## SAUSA300_2164 Uncharacterized protein in Staphylococcus aureus

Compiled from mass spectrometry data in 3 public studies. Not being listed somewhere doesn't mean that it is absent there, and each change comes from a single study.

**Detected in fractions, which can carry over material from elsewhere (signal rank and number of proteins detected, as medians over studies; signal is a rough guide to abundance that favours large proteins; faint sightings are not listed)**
• cultured cells, culture medium — no. 12 of 950 (2 studies, 9 to 16)

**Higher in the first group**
• cells of Staphylococcus aureus USA300 LAC grown in TSB | 6 h vs 3 h of growth | 4.6x (n=4)
• cells of Staphylococcus aureus USA300 LAC grown in TSB | 16 h vs 3 h of growth | 9.5x (n=4)
• secreted proteins from Staphylococcus aureus USA300 LAC cultures grown in TSB | 6 h vs 3 h of growth | 2.3x (n=4)
• secreted proteins from Staphylococcus aureus USA300 LAC cultures grown in TSB | 16 h vs 3 h of growth | 2.5x (n=4)
• Staphylococcus aureus JE2 (MRSA) cultures grown on agar | growth in milk vs growth on bovine serum | 2.4x (n=5)

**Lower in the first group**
• secreted proteins (TCA-precipitated culture supernatant) of Staphylococcus aureus USA300 LAC grown in TSB for 5 h | xdrA mutant vs wild type, mid-exponential phase (5 h) | 3.9x (n=3)
• secreted proteins (TCA-precipitated culture supernatant) of Staphylococcus aureus USA300 LAC grown in TSB for 15 h | xdrA mutant vs wild type, stationary phase (15 h) | 3x (n=3)
• Staphylococcus aureus JE2 (MRSA) cultures grown on agar | growth on bovine serum vs growth on BHI | 11x (n=5)
• Staphylococcus aureus JE2 (MRSA) cultures grown on agar | growth in milk vs growth on BHI | 4.8x (n=5)